PA14_31510 – Putative short-chain dehydrogenase, Pseudomonas aeruginosa

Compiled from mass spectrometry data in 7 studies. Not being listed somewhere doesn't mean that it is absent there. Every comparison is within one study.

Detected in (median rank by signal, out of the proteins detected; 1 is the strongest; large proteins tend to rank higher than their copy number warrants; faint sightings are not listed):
- cultured cells	no. 610 of 2600 (6 studies, 180 to 1100)
- pellicle biofilm	no. 620 of 1800 (1 study)

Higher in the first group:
- 6 h vs 1 h of growth — Pseudomonas aeruginosa PA14 liquid cultures — 1.6-fold (n=4)
- 10 h vs 1 h of growth — Pseudomonas aeruginosa PA14 liquid cultures — 2.1-fold (n=4)

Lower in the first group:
- nutrient-replete growth vs 48 h nitrogen starvation — Pseudomonas aeruginosa UCBPP-PA14 cells in MOPS minimal medium — 3.5-fold (n=4)
- 3 h vs 1 h of growth — Pseudomonas aeruginosa PA14 liquid cultures — 2.3-fold (n=4)